# TUBB6 (Tubulin beta chain), Gallus gallus

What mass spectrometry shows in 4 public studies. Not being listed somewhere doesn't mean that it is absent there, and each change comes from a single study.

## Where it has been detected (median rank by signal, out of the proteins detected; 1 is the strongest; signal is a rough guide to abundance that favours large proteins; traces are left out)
  DT40 cells [no. 300 of 6100 (1 study)]
  embryonic fibroblasts [no. 420 of 2300 (1 study)]
  liver [no. 3600 of 5300 (1 study)]

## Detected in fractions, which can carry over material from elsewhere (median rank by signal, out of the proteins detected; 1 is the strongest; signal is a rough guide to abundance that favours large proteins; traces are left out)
  DT40 cells, chromatin [no. 1200 of 5700 (1 study)]

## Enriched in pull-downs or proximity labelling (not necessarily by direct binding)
  anti-GFP pull-down of PCM1-GFP vs IgG control pull-down — pull-downs of centriolar satellites from sucrose gradient fractions of chicken DT40 cells expressing PCM1-GFP — 3.6× (n=5)